# TG 18:1_20:4_22:4

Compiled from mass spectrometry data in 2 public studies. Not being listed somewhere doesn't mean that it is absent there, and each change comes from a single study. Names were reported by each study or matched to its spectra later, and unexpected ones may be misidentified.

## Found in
  bone marrow-derived macrophages (Mus musculus) — 1 study
  liver (Mus musculus) — 1 study
  brain (Mus musculus) — 1 study